PE 18:2_18:2

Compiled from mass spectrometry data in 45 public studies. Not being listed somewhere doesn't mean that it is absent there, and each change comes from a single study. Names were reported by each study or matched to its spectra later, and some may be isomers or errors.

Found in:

- blood plasma (Homo sapiens)  6 studies
- liver (Mus musculus)  5 studies
- heart (Mus musculus)  4 studies
- blood plasma (Mus musculus)  3 studies
- blood (Homo sapiens)  2 studies
- A549 cells (Homo sapiens)  2 studies
- MIA PaCa-2 cells (Homo sapiens)  2 studies
- PANC-1 cells (Homo sapiens)  2 studies
- ear skin (Mus musculus)  2 studies
- feces (Mus musculus)  2 studies
- white adipose tissue (Mus musculus)  2 studies
- right ventricle (Ovis aries)  2 studies
- bulb (Allium sativum)  1 study
- aerial parts (Arabidopsis thaliana)  1 study
- shoot (Arabidopsis thaliana)  1 study
- skeletal muscle (Danio rerio)  1 study
- head (Drosophila melanogaster)  1 study
- fruit (Fragaria x ananassa)  1 study
- tongue (Homo sapiens)  1 study
- subcutaneous adipose tissue (Homo sapiens)  1 study
- visceral adipose tissue (Homo sapiens)  1 study
- bone (Homo sapiens)  1 study
- A549 cells (Homo sapiens with Rickettsia parkeri)  1 study
- feces (Homo sapiens)  1 study
- MCF-7 cells (Homo sapiens)  1 study
- T-47D cells (Homo sapiens)  1 study
- leaf (Lactuca sativa)  1 study
- liver (Macaca fascicularis)  1 study
- blood serum (Macaca fascicularis)  1 study
- hepatic portal vein serum (Macaca fascicularis)  1 study
- fruit (Malus domestica)  1 study
- adrenal gland (Mus musculus)  1 study
- brown adipose tissue (Mus musculus)  1 study
- eye (Mus musculus)  1 study
- kidney (Mus musculus)  1 study
- skeletal muscle (Mus musculus)  1 study
- small intestine (Mus musculus)  1 study
- testis (Mus musculus)  1 study
- cecal contents (Mus musculus)  1 study
- cecal contents (Mus musculus with Clostridioides difficile)  1 study
- bone marrow-derived macrophages (Mus musculus)  1 study
- lung (Mus musculus)  1 study
- lung (Mus musculus with Mycobacterium tuberculosis)  1 study
- inguinal adipose tissue (Mus musculus)  1 study
- perigonadal adipose tissue (Mus musculus)  1 study
- bone marrow myeloid cells (Mus musculus)  1 study
- spleen (Myotis lucifugus)  1 study
- spleen (Myotis lucifugus with Pseudogymnoascus destructans)  1 study
- white adipose tissue (Myotis lucifugus)  1 study
- leaf (Ocimum basilicum)  1 study
- aerial parts (Oryza sativa)  1 study
- gastrocnemius muscle (Rattus norvegicus)  1 study
- heart (Rattus norvegicus)  1 study
- kidney (Rattus norvegicus)  1 study
- liver (Rattus norvegicus)  1 study
- brown adipose tissue (Rattus norvegicus)  1 study
- fruit (Solanum lycopersicum)  1 study
- aerial parts (Solanum melongena)  1 study

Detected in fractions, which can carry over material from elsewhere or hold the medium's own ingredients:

- skeletal muscle, mitochondria (Mus musculus)  1 study

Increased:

- acetylated LDL preload vs untreated, in bone marrow-derived macrophages from male C57BL/6J mice: 21-fold (n=4)
- TLR2 ligand (48 h) vs untreated, in bone marrow-derived macrophages from male C57BL/6J mice: 1.8-fold (n=4)
- TLR7 ligand (48 h) vs untreated, in bone marrow-derived macrophages from male C57BL/6J mice: 2.2-fold (n=4)
- TLR9 ligand (48 h) vs untreated, in bone marrow-derived macrophages from male C57BL/6J mice: 2.6-fold (n=4); this study has 3 more such comparisons
- TLR7 ligand (24 h) vs untreated, in bone marrow-derived macrophages differentiated in culture from C57BL/6J mice: 1.5-fold (n=4)
- TLR9 ligand (24 h) vs untreated, in bone marrow-derived macrophages differentiated in culture from C57BL/6J mice: 1.5-fold (n=4)
- TLR4 ligand (48 h) vs untreated, in bone marrow-derived macrophages differentiated in culture from C57BL/6J mice: 1.8-fold (n=4)
- TLR7 ligand (48 h) vs untreated, in bone marrow-derived macrophages differentiated in culture from C57BL/6J mice: 1.9-fold (n=4)
- TLR9 ligand (48 h) vs untreated, in bone marrow-derived macrophages differentiated in culture from C57BL/6J mice: 1.5-fold (n=4)
- TLR2 ligand (48 h) vs untreated, wild type, in bone marrow-derived macrophages from C57BL/6J mice: 2.2-fold (n=4)
- TLR4 ligand (48 h) vs untreated, wild type, in bone marrow-derived macrophages from C57BL/6J mice: 1.7-fold (n=4)
- TLR2 ligand (48 h) vs untreated, TRIF knockout, in bone marrow-derived macrophages from C57BL/6J mice: 1.9-fold (n=4)
- TLR3 ligand (48 h) vs untreated, TRIF knockout, in bone marrow-derived macrophages from C57BL/6J mice: 1.7-fold (n=4)
- TLR4 ligand (48 h) vs untreated, TRIF knockout, in bone marrow-derived macrophages from C57BL/6J mice: 2-fold (n=3)
- TLR4 ligand (48 h) vs untreated, in bone marrow-derived macrophages from C57BL/6J mice: 1.8-fold (n=4)
- interferon-beta vs untreated, in bone marrow-derived macrophages from C57BL/6J mice, wild-type: 1.6-fold (n=4)
- TLR4 ligand vs untreated, in bone marrow-derived macrophages from C57BL/6J mice, wild-type: 1.7-fold (n=4)
- TLR4 ligand plus interferon-gamma vs untreated, in bone marrow-derived macrophages from C57BL/6J mice, wild-type: 2.4-fold (n=4)
- interferon-gamma vs untreated, in IFNAR knockout cells, in bone marrow-derived macrophages from C57BL/6J mice, IFNAR knockout: 1.8-fold (n=4)
- TLR4 ligand vs untreated, in IFNAR knockout cells, in bone marrow-derived macrophages from C57BL/6J mice, IFNAR knockout: 1.6-fold (n=4)
- Fads2 knockout vs wild type, in brown adipose tissue of 8-10 week old male C57BL/6J mice: 2.2-fold (n=3)
- Fads2 knockout vs wild type, in eye of 8-10 week old male C57BL/6J mice: 2.8-fold (n=3)
- Fads2 knockout vs wild type, in kidney of 8-10 week old male C57BL/6J mice: 2.6-fold (n=3)
- Fads2 knockout vs wild type, in liver of 8-10 week old male C57BL/6J mice: 1.9-fold (n=3)
- 12 weeks after Mycobacterium tuberculosis infection vs uninfected, in lung of adult female BALB/c mice: 1.6-fold (n=5)
- Fads2 knockout vs wild type, in skeletal muscle of 8-10 week old male C57BL/6J mice: 3.2-fold (n=3)
- palbociclib (200 nM, 7 days) vs DMSO, in human T-47D breast cancer cells: 1.8-fold (n=4)
- giredestrant plus palbociclib (7 days) vs DMSO, in human T-47D breast cancer cells: 1.9-fold (n=4)
- Fads2 knockout vs wild type, in testis of 8-10 week old male C57BL/6J mice: 7.6-fold (n=3)

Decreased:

- db/db diabetic vs db/m control, both at night (ZT17), in EDTA blood plasma of 10-month-old male db/db mice vs EDTA blood plasma of 10-month-old male db/m mice: 3.1-fold (n=3)
- TLR4 ligand (48 h) vs no ligand, both preloaded with acetylated LDL, in bone marrow-derived macrophages from male C57BL/6J mice: 1.5-fold (n=4)
- Fads2 knockout vs wild type, in ear skin of 8-10 week old male C57BL/6J mice: 2.9-fold (n=3)
- chronic 10% CCl4 vs olive oil control, in liver of adult male mice: 4.3-fold (n=6)
- heat stress (38 °C, 1 day) vs control (22 °C), in upper-ground parts of 17-day-old Arabidopsis thaliana Col-0 plants grown on agar plates: 1.6-fold (n=3)